## Drosophila melanogaster Dph5 (diphthine methyl ester synthase)

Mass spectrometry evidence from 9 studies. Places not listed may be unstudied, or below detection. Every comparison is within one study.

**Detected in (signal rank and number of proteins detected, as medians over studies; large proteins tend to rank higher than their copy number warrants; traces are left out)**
S2R+ cells  no. 1200 of 4200 (1 study)
prepupa  no. 1800 of 6900 (1 study)
testis  no. 2200 of 5700 (1 study)
head  no. 2200 of 5300 (3 studies, 2000 to 2400)
whole body  no. 2300 of 4900 (2 studies, 1900 to 2800)
midgut  no. 1700 of 2400 (1 study)

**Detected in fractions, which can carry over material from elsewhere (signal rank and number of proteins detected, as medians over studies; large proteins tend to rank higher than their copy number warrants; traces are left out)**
L2-4 cells, cytoplasm  no. 500 of 3300 (1 study)
L2-4 cells, membranes  no. 900 of 3900 (1 study)